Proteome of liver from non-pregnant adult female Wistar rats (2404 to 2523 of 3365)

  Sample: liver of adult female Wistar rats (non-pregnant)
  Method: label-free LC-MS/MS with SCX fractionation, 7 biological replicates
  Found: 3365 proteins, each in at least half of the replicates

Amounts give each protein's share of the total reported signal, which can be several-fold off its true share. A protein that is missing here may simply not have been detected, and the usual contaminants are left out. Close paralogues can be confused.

{"rank": 2404, "gene name": "Dync1li2", "description": "Cytoplasmic dynein 1 light intermediate chain 2", "share (ppm)": 7, "detected in": "7/7"}
{"rank": 2405, "gene name": "Alg2", "description": "Alpha-1,3/1,6-mannosyltransferase ALG2", "share (ppm)": 7, "detected in": "7/7"}
{"rank": 2406, "gene name": "Sltm", "description": "SAFB-like transcription modulator", "share (ppm)": 7, "detected in": "6/7"}
{"rank": 2407, "gene name": "Osbpl9", "description": "Oxysterol-binding protein", "share (ppm)": 7, "detected in": "7/7"}
{"rank": 2408, "gene name": "Mtor", "description": "Serine/threonine-protein kinase mTOR", "share (ppm)": 7, "detected in": "7/7"}
{"rank": 2409, "gene name": "Sirt5", "description": "NAD-dependent protein deacylase sirtuin-5, mitochondrial", "share (ppm)": 7, "detected in": "7/7"}
{"rank": 2410, "gene name": "Bag5", "description": "BAG family molecular chaperone regulator 5", "share (ppm)": 7, "detected in": "7/7"}
{"rank": 2411, "gene name": "Ifih1", "description": "Interferon-induced helicase C domain-containing protein 1", "share (ppm)": 7, "detected in": "7/7"}
{"rank": 2412, "gene name": "Poldip3", "description": "Polymerase delta-interacting protein 3", "share (ppm)": 7, "detected in": "7/7"}
{"rank": 2413, "gene name": "Cul5", "description": "Cullin-5", "share (ppm)": 7, "detected in": "7/7"}
{"rank": 2414, "gene name": "Ptcd3", "description": "Small ribosomal subunit protein mS39", "share (ppm)": 6.9, "detected in": "6/7"}
{"rank": 2415, "gene name": "Synj2bp", "description": "Synaptojanin-2-binding protein", "share (ppm)": 6.9, "detected in": "7/7"}
{"rank": 2416, "gene name": "Rtn4", "description": "Reticulon-4", "share (ppm)": 6.9, "detected in": "7/7"}
{"rank": 2417, "gene name": "Commd2", "description": "COMM domain containing 2", "share (ppm)": 6.9, "detected in": "7/7"}
{"rank": 2418, "gene name": "Bola1", "description": "BolA-like protein 1", "share (ppm)": 6.9, "detected in": "7/7"}
{"rank": 2419, "gene name": "Slc31a1", "description": "High affinity copper uptake protein 1", "share (ppm)": 6.9, "detected in": "5/7"}
{"rank": 2420, "gene name": "Psat1", "description": "Phosphoserine aminotransferase", "share (ppm)": 6.9, "detected in": "7/7"}
{"rank": 2421, "gene name": "Ugt1a7", "description": "UDP-glucuronosyltransferase 1A7", "share (ppm)": 6.9, "detected in": "7/7"}
{"rank": 2422, "gene name": "Add1", "description": "Alpha-adducin", "share (ppm)": 6.8, "detected in": "7/7"}
{"rank": 2423, "gene name": "Phf11", "description": "PHD finger protein 11", "share (ppm)": 6.8, "detected in": "7/7"}
{"rank": 2424, "gene name": "Ctbp1", "description": "C-terminal-binding protein 1", "share (ppm)": 6.8, "detected in": "6/7"}
{"rank": 2425, "gene name": "Ecsit", "description": "Evolutionarily conserved signaling intermediate in Toll pathway, mitochondrial", "share (ppm)": 6.8, "detected in": "7/7"}
{"rank": 2426, "gene name": "Cops8", "description": "COP9 signalosome complex subunit 8", "share (ppm)": 6.8, "detected in": "6/7"}
{"rank": 2427, "gene name": "Tsn", "description": "Translin", "share (ppm)": 6.8, "detected in": "6/7"}
{"rank": 2428, "gene name": "Akt1s1", "description": "AKT1 substrate 1", "share (ppm)": 6.8, "detected in": "7/7"}
{"rank": 2429, "gene name": "Abi1", "description": "Abl interactor 1", "share (ppm)": 6.7, "detected in": "7/7"}
{"rank": 2430, "gene name": "Ppp3r1", "description": "Calcineurin subunit B type 1", "share (ppm)": 6.7, "detected in": "7/7"}
{"rank": 2431, "gene name": "Rtca", "description": "RNA 3'-terminal phosphate cyclase", "share (ppm)": 6.7, "detected in": "7/7"}
{"rank": 2432, "gene name": "Chmp4b", "description": "Charged multivesicular body protein 4B", "share (ppm)": 6.7, "detected in": "7/7"}
{"rank": 2433, "gene name": "Gar1", "description": "H/ACA ribonucleoprotein complex subunit 1", "share (ppm)": 6.7, "detected in": "7/7"}
{"rank": 2434, "gene name": "Sumf2", "description": "Inactive C-alpha-formylglycine-generating enzyme 2", "share (ppm)": 6.7, "detected in": "6/7"}
{"rank": 2435, "gene name": "Coa7", "description": "Cytochrome c oxidase assembly factor 7", "share (ppm)": 6.7, "detected in": "7/7"}
{"rank": 2436, "gene name": "Krr1", "description": "KRR1 small subunit processome component", "share (ppm)": 6.6, "detected in": "6/7"}
{"rank": 2437, "gene name": "Nadk", "description": "", "share (ppm)": 6.6, "detected in": "6/7"}
{"rank": 2438, "gene name": "Faf2", "description": "FAS-associated factor 2", "share (ppm)": 6.6, "detected in": "6/7"}
{"rank": 2439, "gene name": "Lratd2", "description": "LRAT domain containing 2", "share (ppm)": 6.6, "detected in": "7/7"}
{"rank": 2440, "gene name": "Zfp706", "description": "Zinc finger protein 706", "share (ppm)": 6.6, "detected in": "6/7"}
{"rank": 2441, "gene name": "Nagk", "description": "N-acetyl-D-glucosamine kinase", "share (ppm)": 6.6, "detected in": "6/7"}
{"rank": 2442, "gene name": "Sirt2", "description": "NAD-dependent protein deacetylase sirtuin-2", "share (ppm)": 6.6, "detected in": "6/7"}
{"rank": 2443, "gene name": "Acsf3", "description": "Acyl-CoA synthetase family member 3", "share (ppm)": 6.6, "detected in": "7/7"}
{"rank": 2444, "gene name": "Lig3", "description": "DNA ligase", "share (ppm)": 6.6, "detected in": "7/7"}
{"rank": 2445, "gene name": "Baiap2l1", "description": "BAR/IMD domain-containing adapter protein 2-like 1", "share (ppm)": 6.6, "detected in": "7/7"}
{"rank": 2446, "gene name": "Lgalsl", "description": "Galectin", "share (ppm)": 6.6, "detected in": "7/7"}
{"rank": 2447, "gene name": "Sumo3", "description": "Small ubiquitin-related modifier 3", "share (ppm)": 6.5, "detected in": "4/7"}
{"rank": 2448, "gene name": "Glg1", "description": "Golgi apparatus protein 1", "share (ppm)": 6.5, "detected in": "7/7"}
{"rank": 2449, "gene name": "Dcps", "description": "m7GpppX diphosphatase", "share (ppm)": 6.5, "detected in": "7/7"}
{"rank": 2450, "gene name": "Actl6a", "description": "Actin-like protein 6A", "share (ppm)": 6.5, "detected in": "7/7"}
{"rank": 2451, "gene name": "Exoc4", "description": "Exocyst complex component 4", "share (ppm)": 6.5, "detected in": "7/7"}
{"rank": 2452, "gene name": "Sorbs3", "description": "", "share (ppm)": 6.5, "detected in": "7/7"}
{"rank": 2453, "gene name": "Mrps10", "description": "Small ribosomal subunit protein uS10m", "share (ppm)": 6.5, "detected in": "7/7"}
{"rank": 2454, "gene name": "Mrrf", "description": "Ribosome-recycling factor, mitochondrial", "share (ppm)": 6.5, "detected in": "6/7"}
{"rank": 2455, "gene name": "Atp2b1", "description": "Plasma membrane calcium-transporting ATPase 1", "share (ppm)": 6.5, "detected in": "7/7"}
{"rank": 2456, "gene name": "B0BNC9", "description": "Quinone oxidoreductase-like protein 2", "share (ppm)": 6.4, "detected in": "7/7"}
{"rank": 2457, "gene name": "Abhd6", "description": "Monoacylglycerol lipase ABHD6", "share (ppm)": 6.4, "detected in": "7/7"}
{"rank": 2458, "gene name": "M6pr", "description": "Cation-dependent mannose-6-phosphate receptor", "share (ppm)": 6.4, "detected in": "7/7"}
{"rank": 2459, "gene name": "Pter", "description": "N-acetyltaurine hydrolase", "share (ppm)": 6.4, "detected in": "7/7"}
{"rank": 2460, "gene name": "Mrps25", "description": "Small ribosomal subunit protein mS25", "share (ppm)": 6.4, "detected in": "7/7"}
{"rank": 2461, "gene name": "Ptprd", "description": "", "share (ppm)": 6.4, "detected in": "6/7"}
{"rank": 2462, "gene name": "Appl2", "description": "DCC-interacting protein 13-beta", "share (ppm)": 6.4, "detected in": "7/7"}
{"rank": 2463, "gene name": "Baiap2", "description": "BAR/IMD domain-containing adapter protein 2", "share (ppm)": 6.4, "detected in": "7/7"}
{"rank": 2464, "gene name": "Ccdc51", "description": "Mitochondrial potassium channel", "share (ppm)": 6.4, "detected in": "7/7"}
{"rank": 2465, "gene name": "Daam1", "description": "Dishevelled associated activator of morphogenesis 1", "share (ppm)": 6.4, "detected in": "5/7"}
{"rank": 2466, "gene name": "Mrpl41", "description": "Large ribosomal subunit protein mL41", "share (ppm)": 6.4, "detected in": "7/7"}
{"rank": 2467, "gene name": "Idnk", "description": "Probable gluconokinase", "share (ppm)": 6.4, "detected in": "6/7"}
{"rank": 2468, "gene name": "Efl1", "description": "Elongation factor-like GTPase 1", "share (ppm)": 6.4, "detected in": "7/7"}
{"rank": 2469, "gene name": "Tha1", "description": "Threonine aldolase 1", "share (ppm)": 6.3, "detected in": "7/7"}
{"rank": 2470, "gene name": "Casp8", "description": "Caspase-8", "share (ppm)": 6.3, "detected in": "4/7"}
{"rank": 2471, "gene name": "Tcerg1", "description": "Transcription elongation regulator 1", "share (ppm)": 6.3, "detected in": "7/7"}
{"rank": 2472, "gene name": "Zw10", "description": "Centromere/kinetochore protein zw10 homolog", "share (ppm)": 6.3, "detected in": "7/7"}
{"rank": 2473, "gene name": "Nmi", "description": "N-myc (and STAT) interactor", "share (ppm)": 6.3, "detected in": "6/7"}
{"rank": 2474, "gene name": "Ada", "description": "Adenosine deaminase", "share (ppm)": 6.3, "detected in": "7/7"}
{"rank": 2475, "gene name": "Vps36", "description": "Vacuolar protein-sorting-associated protein 36", "share (ppm)": 6.3, "detected in": "7/7"}
{"rank": 2476, "gene name": "Sf3a2", "description": "Splicing factor 3A subunit 2", "share (ppm)": 6.3, "detected in": "6/7"}
{"rank": 2477, "gene name": "G6pc1", "description": "Glucose-6-phosphatase catalytic subunit 1", "share (ppm)": 6.3, "detected in": "5/7"}
{"rank": 2478, "gene name": "Lsm12", "description": "LSM12 homolog", "share (ppm)": 6.3, "detected in": "5/7"}
{"rank": 2479, "gene name": "Abcb4", "description": "Phosphatidylcholine translocator ABCB4", "share (ppm)": 6.3, "detected in": "7/7"}
{"rank": 2480, "gene name": "H1-1", "description": "Histone H1.1", "share (ppm)": 6.3, "detected in": "7/7"}
{"rank": 2481, "gene name": "Ngly1", "description": "Peptide-N(4)-(N-acetyl-beta-glucosaminyl)asparagine amidase", "share (ppm)": 6.3, "detected in": "6/7"}
{"rank": 2482, "gene name": "Cab39", "description": "Calcium binding protein 39", "share (ppm)": 6.2, "detected in": "7/7"}
{"rank": 2483, "gene name": "Arhgap35", "description": "Rho GTPase-activating protein 35", "share (ppm)": 6.2, "detected in": "7/7"}
{"rank": 2484, "gene name": "Ppme1", "description": "Protein phosphatase methylesterase 1", "share (ppm)": 6.2, "detected in": "7/7"}
{"rank": 2485, "gene name": "Grb14", "description": "Growth factor receptor-bound protein 14", "share (ppm)": 6.2, "detected in": "7/7"}
{"rank": 2486, "gene name": "Gbp7", "description": "Guanylate binding protein 7", "share (ppm)": 6.2, "detected in": "7/7"}
{"rank": 2487, "gene name": "Lsm8", "description": "", "share (ppm)": 6.2, "detected in": "7/7"}
{"rank": 2488, "gene name": "Cox17", "description": "Cytochrome c oxidase copper chaperone", "share (ppm)": 6.2, "detected in": "7/7"}
{"rank": 2489, "gene name": "Spag9", "description": "C-Jun-amino-terminal kinase-interacting protein 4", "share (ppm)": 6.2, "detected in": "7/7"}
{"rank": 2490, "gene name": "Dis3l2", "description": "DIS3-like exonuclease 2", "share (ppm)": 6.1, "detected in": "7/7"}
{"rank": 2491, "gene name": "Exoc7", "description": "Exocyst complex component 7", "share (ppm)": 6.1, "detected in": "7/7"}
{"rank": 2492, "gene name": "Slc30a1", "description": "Proton-coupled zinc antiporter SLC30A1", "share (ppm)": 6.1, "detected in": "7/7"}
{"rank": 2493, "gene name": "Mrps35", "description": "Mitochondrial ribosomal protein S35", "share (ppm)": 6.1, "detected in": "7/7"}
{"rank": 2494, "gene name": "Phf5a", "description": "PHD finger-like domain-containing protein 5A", "share (ppm)": 6.1, "detected in": "7/7"}
{"rank": 2495, "gene name": "Supt16h", "description": "FACT complex subunit", "share (ppm)": 6.1, "detected in": "6/7"}
{"rank": 2496, "gene name": "Csnk1a1", "description": "Casein kinase I isoform alpha", "share (ppm)": 6.1, "detected in": "7/7"}
{"rank": 2497, "gene name": "Arfgap1", "description": "ADP-ribosylation factor GTPase-activating protein 1", "share (ppm)": 6.1, "detected in": "5/7"}
{"rank": 2498, "gene name": "Nceh1", "description": "Neutral cholesterol ester hydrolase 1", "share (ppm)": 6, "detected in": "6/7"}
{"rank": 2499, "gene name": "Mecp2", "description": "Methyl-CpG-binding protein 2", "share (ppm)": 6, "detected in": "7/7"}
{"rank": 2500, "gene name": "Arfip1", "description": "Arfaptin-1", "share (ppm)": 6, "detected in": "6/7"}
{"rank": 2501, "gene name": "Lamtor2", "description": "Late endosomal/lysosomal adaptor, MAPK and MTOR activator 2", "share (ppm)": 6, "detected in": "7/7"}
{"rank": 2502, "gene name": "Clip1", "description": "CAP-Gly domain-containing linker protein 1", "share (ppm)": 6, "detected in": "6/7"}
{"rank": 2503, "gene name": "Lcat", "description": "Phosphatidylcholine-sterol acyltransferase", "share (ppm)": 6, "detected in": "7/7"}
{"rank": 2504, "gene name": "Tex264", "description": "", "share (ppm)": 6, "detected in": "7/7"}
{"rank": 2505, "gene name": "Hmox1", "description": "Heme oxygenase 1", "share (ppm)": 6, "detected in": "7/7"}
{"rank": 2506, "gene name": "Babam2", "description": "BRISC and BRCA1-A complex member 2", "share (ppm)": 6, "detected in": "7/7"}
{"rank": 2507, "gene name": "Chmp3", "description": "Charged multivesicular body protein 3", "share (ppm)": 5.9, "detected in": "7/7"}
{"rank": 2508, "gene name": "Abcb10", "description": "ATP-binding cassette sub-family B member 10, mitochondrial", "share (ppm)": 5.9, "detected in": "7/7"}
{"rank": 2509, "gene name": "Cars2", "description": "Probable cysteine--tRNA ligase, mitochondrial", "share (ppm)": 5.9, "detected in": "7/7"}
{"rank": 2510, "gene name": "Hbs1l", "description": "HBS1-like protein", "share (ppm)": 5.9, "detected in": "7/7"}
{"rank": 2511, "gene name": "Emilin1", "description": "Elastin microfibril interfacer 1", "share (ppm)": 5.9, "detected in": "7/7"}
{"rank": 2512, "gene name": "Rbm25l1", "description": "", "share (ppm)": 5.9, "detected in": "7/7"}
{"rank": 2513, "gene name": "Setd3", "description": "Actin-histidine N-methyltransferase", "share (ppm)": 5.9, "detected in": "6/7"}
{"rank": 2514, "gene name": "Micu2", "description": "Calcium uptake protein 2, mitochondrial", "share (ppm)": 5.9, "detected in": "6/7"}
{"rank": 2515, "gene name": "Mrpl1", "description": "Mitochondrial ribosomal protein L1", "share (ppm)": 5.9, "detected in": "6/7"}
{"rank": 2516, "gene name": "Rbm8a", "description": "RNA-binding protein 8A", "share (ppm)": 5.8, "detected in": "5/7"}
{"rank": 2517, "gene name": "Mon2", "description": "Protein MON2 homolog", "share (ppm)": 5.8, "detected in": "7/7"}
{"rank": 2518, "gene name": "Pfdn4", "description": "Prefoldin subunit 4", "share (ppm)": 5.8, "detected in": "5/7"}
{"rank": 2519, "gene name": "Thtpa", "description": "Thiamine-triphosphatase", "share (ppm)": 5.8, "detected in": "7/7"}
{"rank": 2520, "gene name": "Cog3", "description": "Conserved oligomeric Golgi complex subunit 3", "share (ppm)": 5.8, "detected in": "7/7"}
{"rank": 2521, "gene name": "Gyg1", "description": "Glycogenin-1", "share (ppm)": 5.8, "detected in": "6/7"}
{"rank": 2522, "gene name": "Mrps23", "description": "Small ribosomal subunit protein mS23", "share (ppm)": 5.8, "detected in": "7/7"}
{"rank": 2523, "gene name": "Tmem135", "description": "Transmembrane protein 135", "share (ppm)": 5.8, "detected in": "7/7"}